**ARL3 ADP-ribosylation factor-like protein 3 in Homo sapiens [P36405] (entries 1 to 227 of 910)**

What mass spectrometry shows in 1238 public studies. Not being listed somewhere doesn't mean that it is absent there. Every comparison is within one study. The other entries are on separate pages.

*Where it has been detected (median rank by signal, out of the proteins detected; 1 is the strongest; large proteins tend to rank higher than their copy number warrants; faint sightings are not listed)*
- stem cell-derived islets: rank 62 of 4700 (1 study)
- 2-cell embryo: rank 180 of 6100 (1 study)
- germinal vesicle oocytes: rank 200 of 6000 (1 study)
- telencephalic organoids: rank 340 of 5900 (1 study)
- glioma stem cells: rank 400 of 7000 (3 studies, 350 to 1200)
- cholangiocytes: rank 430 of 7500 (1 study)
- NCI-H660 cells: rank 490 of 9500 (1 study)
- iPSC-derived midbrain progenitor cells: rank 410 of 6700 (1 study)
- IMR-90 cells: rank 450 of 7500 (1 study)
- iPSC-derived midbrain dopaminergic neurons: rank 430 of 6800 (2 studies, 180 to 670)
- HCC1937 cells: rank 330 of 4100 (1 study)
- cardiac microtissue: rank 320 of 3300 (1 study)
- iPSC-derived dopaminergic neurons: rank 530 of 8800 (1 study)
- neural progenitor cells: rank 460 of 5700 (5 studies, 410 to 590)
- blastocyst: rank 480 of 5800 (1 study)
- cortical plate: rank 330 of 2600 (1 study)
- differentiated neurons: rank 370 of 3200 (1 study)
- neural stem cells: rank 610 of 8400 (2 studies, 560 to 650)
- retina: rank 430 of 4100 (2 studies, 250 to 610)
- COR-L24 cells: rank 620 of 8500 (1 study)
- double-positive cells: rank 520 of 5800 (1 study)
- brain organoids (Homo sapiens with Oropouche virus): rank 500 of 5200 (1 study)
- hepatic progenitor cells: rank 410 of 3400 (1 study)
- stem cell-derived cerebral organoids: rank 570 of 5600 (1 study)
- nasal epithelium ALI culture: rank 510 of 4300 (1 study)
- frontal lobe: rank 430 of 3000 (1 study)
- cerebral organoids: rank 590 of 5400 (9 studies, middle half 450 to 780)
- neurons: rank 610 of 5800 (1 study)
- prostate cancer organoids: rank 680 of 7100 (1 study)
- induced neurons: rank 620 of 5900 (5 studies, 330 to 920)
- lens: rank 240 of 880 (2 studies, 220 to 270)
- cortical organoids: rank 570 of 4800 (5 studies, 410 to 1700)
- teratoma: rank 480 of 3400 (1 study)
- substantia nigra: rank 580 of 4800 (3 studies, 310 to 1200)
- dentate gyrus: rank 580 of 4900 (1 study)
- middle temporal gyrus: rank 470 of 3200 (1 study)
- OVSAHO cells: rank 580 of 5000 (1 study)
- motor cortex: rank 460 of 3000 (1 study)
- sensorimotor cortex: rank 490 of 3200 (1 study)
- A2780 cells: rank 690 of 6100 (4 studies, 600 to 840)
- NIH:OVCAR-3 cells: rank 620 of 4900 (1 study)
- iPSC-derived neurons: rank 740 of 6800 (6 studies, 410 to 1300)
- lymphoma cell lines: rank 860 of 9100 (1 study)
- T47D cells: rank 600 of 4300 (8 studies, middle half 430 to 780)
- ventricular zone: rank 470 of 2600 (1 study)
- nasal epithelium ALI culture (Homo sapiens with Severe acute respiratory syndrome coronavirus 2): rank 610 of 4300 (1 study)
- OV81.2 cells: rank 790 of 7200 (1 study)
- RPE1 cells: rank 530 of 3000 (5 studies, 240 to 790)
- MDA-MB-415 cells: rank 620 of 4000 (1 study)
- tear fluid: rank 510 of 2700 (6 studies, 290 to 880)
- lung endothelial cells: rank 900 of 8500 (1 study)
- pancreatic duct-like organoids: rank 710 of 5200 (2 studies, 510 to 910)
- hESC-derived organoids: rank 840 of 7200 (1 study)
- temporal cortex: rank 700 of 4800 (2 studies, 620 to 770)
- articular chondrocytes: rank 850 of 7200 (1 study)
- cancer-associated fibroblasts: rank 820 of 6700 (2 studies, 500 to 1100)
- liver endothelial cells: rank 930 of 8400 (1 study)
- BEAS-2B cells: rank 730 of 5100 (2 studies, 490 to 970)
- SaOS-2 cells: rank 750 of 5400 (2 studies, 320 to 1200)
- neural retina: rank 290 of 810 (1 study)
- LNCaP cells: rank 800 of 6000 (7 studies, 240 to 2200)
- AC16 cells: rank 830 of 6500 (2 studies, 720 to 940)
- Panc-1 cells: rank 770 of 5600 (8 studies, middle half 600 to 1000)
- lentoid bodies: rank 980 of 8700 (1 study)
- iPSC-derived astrocytes (Homo sapiens with JC polyomavirus): rank 910 of 7600 (1 study)
- Flp-In 293 cells: rank 920 of 7700 (1 study)
- SH-SY5Y cells: rank 900 of 7100 (15 studies, middle half 700 to 1500)
- blood outgrowth endothelial cells: rank 980 of 8300 (1 study)
- iPSC-derived cortical neurons: rank 800 of 5500 (2 studies, 550 to 1100)
- iPSC-derived neuronal cells: rank 950 of 7600 (1 study)
- brain endothelial cells: rank 1000 of 8500 (1 study)
- HEK293 Flp-In cells: rank 1000 of 8400 (1 study)
- kidney endothelial cells: rank 1000 of 8500 (1 study)
- HCA2 fibroblasts: rank 500 of 2000 (1 study)
- anterior lens capsule: rank 830 of 5500 (1 study)
- KM12SM cells: rank 930 of 6700 (1 study)
- neuroepithelial stem cells: rank 650 of 3200 (1 study)
- LPS141 cells: rank 930 of 6600 (1 study)
- parietal cortex: rank 700 of 3700 (1 study)
- OVCAR-3 cells: rank 980 of 7300 (3 studies, 750 to 3300)
- Ewing sarcoma xenograft tumors (Homo sapiens with Mus musculus): rank 860 of 5600 (1 study)
- differentiated neural progenitor cells: rank 890 of 5900 (1 study)
- KGN cells: rank 740 of 4100 (3 studies, 700 to 1000)
- trophoblast stem cells: rank 840 of 5200 (2 studies, 690 to 1000)
- cardiac endothelial cells: rank 1100 of 8400 (1 study)
- SK-N-BE(2) cells: rank 950 of 6600 (2 studies, 820 to 1100)
- iPSC-derived cardiomyocytes: rank 920 of 6000 (7 studies, 670 to 1800)
- temporal lobe: rank 730 of 3800 (1 study)
- pluripotent stem cell-derived neurons: rank 760 of 4100 (1 study)
- iPSC-derived neural stem cells: rank 460 of 1500 (1 study)
- cortical neurons: rank 550 of 2200 (1 study)
- endothelial colony forming cells: rank 1100 of 8300 (1 study)
- hTERT RPE-1 cells: rank 1000 of 7100 (3 studies, 550 to 1800)
- SU-DIPGXIII cells: rank 630 of 2600 (1 study)
- iPSC-derived endothelial cells: rank 1000 of 6700 (1 study)
- OPM-2 cells: rank 1100 of 8100 (1 study)
- iPSC-derived retinal pigment epithelium: rank 1100 of 7600 (1 study)
- iPSC-derived neural stem cells (Homo sapiens with Zika virus): rank 480 of 1500 (1 study)
- iPSC-derived astrocytes: rank 1000 of 6800 (4 studies, 320 to 2500)
- semen: rank 530 of 1800 (1 study)
- iPSC-derived neural stem cells (Homo sapiens with Dengue virus): rank 490 of 1500 (1 study)
- ES-2 cells: rank 880 of 4800 (1 study)
- KM12C cells: rank 1000 of 6800 (1 study)
- right ventricle myocardium: rank 660 of 2600 (1 study)
- bronchoalveolar lavage fluid: rank 730 of 3200 (2 studies, 540 to 920)
- EBC-1 cells: rank 910 of 5000 (2 studies, 880 to 940)
- LGG275 astrocytoma cells: rank 940 of 5300 (1 study)
- iPSC-derived cardiac cells: rank 1100 of 6800 (1 study)
- medulla oblongata: rank 700 of 2900 (1 study)
- air-liquid interface bronchial epithelial cultures (Homo sapiens with Rhinovirus C): rank 570 of 1900 (1 study)
- IGROV1 cells: rank 940 of 5200 (1 study)
- CaOV3 cells: rank 920 of 5000 (1 study)
- SK-N-BE(2)-C cells: rank 900 of 4700 (1 study)
- KCNR cells: rank 1200 of 8700 (1 study)
- MAST109 cells: rank 1200 of 8700 (1 study)
- medulloblastoma: rank 1100 of 7700 (2 studies, 940 to 1400)
- hippocampal graft (Homo sapiens with Mus musculus): rank 1100 of 7600 (1 study)
- pluripotent stem cells: rank 990 of 5600 (1 study)
- HUVEC: rank 1100 of 6500 (5 studies, 850 to 1700)
- kidney organoids: rank 820 of 3800 (2 studies, 620 to 1000)
- PANC-1 and stellate cell co-culture: rank 630 of 2200 (1 study)
- dental pulp stem cells: rank 890 of 4400 (1 study)
- EA.hy926 cells: rank 1200 of 7900 (2 studies, 650 to 1800)
- patient-derived glioblastoma cells: rank 870 of 4100 (1 study)
- SW620 cells: rank 1100 of 6500 (5 studies, 920 to 2200)
- iPSC-derived myoblasts: rank 1000 of 5700 (1 study)
- MRC-5 cells: rank 950 of 4700 (2 studies, 740 to 1200)
- MCF7 cells: rank 900 of 4200 (35 studies, middle half 700 to 1300)
- SK-N-BE(2) cells (Homo sapiens with Human alphaherpesvirus 3): rank 1000 of 5600 (1 study)
- NCI-H2030 cells: rank 1000 of 5600 (2 studies, 780 to 1300)
- brainstem: rank 880 of 4000 (1 study)
- aortic valve: rank 860 of 3800 (1 study)
- glioblastoma tumor: rank 780 of 3100 (1 study)
- gingival fibroblasts (Homo sapiens with Human alphaherpesvirus 1): rank 1000 of 5200 (1 study)
- myotubes: rank 820 of 3500 (2 studies, 640 to 1000)
- pheochromocytoma cells: rank 840 of 3600 (1 study)
- seminal plasma: rank 390 of 780 (1 study)
- sperm: rank 940 of 4500 (6 studies, 510 to 1200)
- dermal fibroblasts: rank 1000 of 5300 (10 studies, middle half 860 to 1600)
- Mast97 cells: rank 1300 of 8700 (1 study)
- cardiac fibroblasts: rank 800 of 3200 (2 studies, 660 to 940)
- JeKo-1 cells: rank 1100 of 5500 (1 study)
- hepatocyte-like cells: rank 810 of 3300 (1 study)
- iPSC-derived cardiomyocyte differentiation culture: rank 940 of 4400 (1 study)
- cerebellum: rank 870 of 3700 (5 studies, 780 to 1700)
- frontal cortex: rank 840 of 3500 (6 studies, 670 to 940)
- HFFF-TERT fibroblasts (Homo sapiens with human cytomegalovirus): rank 1100 of 5800 (1 study)
- cardiac organoids: rank 1000 of 5200 (2 studies, 890 to 1200)
- white matter: rank 730 of 2600 (5 studies, 560 to 2100)
- NCI-H292 cells: rank 1100 of 6000 (1 study)
- trigeminal ganglion: rank 690 of 2300 (1 study)
- RD cells: rank 1300 of 7700 (2 studies, 710 to 1800)
- trophectoderm-like cells: rank 1400 of 8600 (1 study)
- occipital cortex: rank 920 of 3800 (1 study)
- brain: rank 1000 of 4700 (5 studies, 370 to 1500)
- brainstem organoids: rank 810 of 3000 (1 study)
- skin organoid epidermis: rank 1200 of 7100 (1 study)
- stem cell-derived cardiomyocyte aggregates: rank 930 of 4000 (1 study)
- coronary artery endothelial cells: rank 1000 of 4700 (3 studies, 450 to 1300)
- RD cells (Homo sapiens with Enterovirus A71): rank 760 of 2600 (1 study)
- mesenchymal stem cells: rank 1200 of 6300 (3 studies, 1000 to 2600)
- oral squamous cell carcinoma: rank 1000 of 4600 (1 study)
- mobilized peripheral blood CD34+ cells: rank 1400 of 8300 (1 study)
- T-REx-293 cells: rank 1300 of 7100 (2 studies, 890 to 1700)
- T24 cells: rank 1000 of 4400 (4 studies, 300 to 2000)
- pancreatic cancer cells: rank 1200 of 6300 (3 studies, 830 to 2500)
- MO3.13 cells: rank 770 of 2600 (2 studies, 540 to 1000)
- NT2 cells: rank 1200 of 6100 (2 studies, 1000 to 1400)
- H1299 cells: rank 1300 of 7300 (3 studies, 540 to 3400)
- medulloblastoma tumor: rank 1400 of 8300 (1 study)
- iPSC-derived podocytes: rank 900 of 3400 (1 study)
- skin fibroblasts: rank 990 of 4100 (8 studies, middle half 730 to 1300)
- H441 cells: rank 1400 of 7700 (2 studies, 1200 to 1600)
- pancreatic cancer cell lines: rank 930 of 3500 (1 study)
- KARPAS-45 cells: rank 910 of 3400 (1 study)
- MDA-MB-231-LM2 cells: rank 1200 of 5600 (1 study)
- HPAC cells: rank 1200 of 6100 (1 study)
- KURAMOCHI cells: rank 1100 of 5100 (1 study)
- CD8+ T cells: rank 850 of 2900 (1 study)
- LP-1 cells: rank 1400 of 8100 (1 study)
- 143B cells: rank 1100 of 4500 (1 study)
- oocytes: rank 700 of 1900 (1 study)
- H460 cells: rank 1300 of 6500 (1 study)
- N/TERT keratinocytes: rank 1100 of 4700 (1 study)
- MRC-5 cells (Homo sapiens with Simian adenovirus Y25 with Severe acute respiratory syndrome coronavirus 2): rank 1200 of 5900 (1 study)
- heart left ventricle: rank 1100 of 4300 (4 studies, 910 to 1700)
- coronary artery smooth muscle cells: rank 970 of 3600 (2 studies, 960 to 980)
- 22Rv1 cells: rank 1200 of 5200 (7 studies, 180 to 3500)
- 1321N1 cells: rank 1700 of 11000 (1 study)
- choroid plexus organoids: rank 1300 of 6300 (1 study)
- TT cells: rank 1500 of 8100 (1 study)
- A549 cells: rank 1300 of 6200 (29 studies, middle half 1000 to 1700)
- leukemic stem/progenitor cells: rank 1400 of 7800 (1 study)
- ReN-derived astrocytes: rank 790 of 2300 (1 study)
- PSN1 cells: rank 1500 of 8900 (1 study)
- dorsolateral prefrontal cortex: rank 870 of 2800 (1 study)
- HEK293T cells: rank 1200 of 5400 (42 studies, middle half 960 to 1600)
- olfactory neuroepithelial cells: rank 890 of 2900 (1 study)
- pericytes (Homo sapiens with Severe acute respiratory syndrome coronavirus 2): rank 1300 of 6500 (1 study)
- A549 cells (Homo sapiens with Severe acute respiratory syndrome coronavirus 2): rank 1100 of 4100 (4 studies, 620 to 1400)
- lateral ganglionic eminence: rank 460 of 770 (1 study)
- CD8+ CAR-T cells: rank 1300 of 6400 (1 study)
- A431/CCKBR cells: rank 990 of 3500 (1 study)
- glomeruli: rank 1100 of 4000 (2 studies, 960 to 1200)
- iPSC-derived neural cells: rank 1500 of 8300 (1 study)
- aortic smooth muscle cells: rank 1200 of 5300 (1 study)
- cerebral cortex: rank 1100 of 4600 (6 studies, 490 to 1600)
- LN-229 cells: rank 550 of 1100 (1 study)
- A375R cells: rank 1300 of 5600 (1 study)
- premotor cortex: rank 1000 of 3700 (1 study)
- low-grade serous ovarian carcinoma cell lines: rank 1300 of 5500 (1 study)
- A549 cells (Homo sapiens with Simian adenovirus Y25 with Severe acute respiratory syndrome coronavirus 2): rank 1400 of 6400 (1 study)
- embryoid bodies: rank 1400 of 7200 (1 study)
- pericytes (Homo sapiens with Human immunodeficiency virus 1 with Severe acute respiratory syndrome coronavirus 2): rank 1400 of 6500 (1 study)
- HT-29 cells: rank 1500 of 7500 (5 studies, 790 to 2300)
- Caki-2 cells: rank 780 of 2100 (2 studies, 600 to 960)
- bone marrow mesenchymal progenitor cells: rank 1000 of 3500 (1 study)
- striatum: rank 500 of 840 (1 study)
- NB1 cells: rank 1600 of 8300 (2 studies, 1100 to 2000)
- synovial fibroblasts: rank 1100 of 4100 (2 studies)
- HMC3 cells: rank 1500 of 8100 (2 studies, 890 to 2200)
- HFF-1 cells: rank 1200 of 4700 (4 studies, 490 to 1600)
- A431 cells: rank 1300 of 6200 (4 studies, 1100 to 3100)
- luminal progenitor cells: rank 1300 of 5800 (1 study)
- subplate: rank 500 of 830 (1 study)
- mammary epithelial and breast cancer cell lines: rank 1100 of 4300 (1 study)
- adrenal gland: rank 1400 of 6300 (3 studies, 820 to 2300)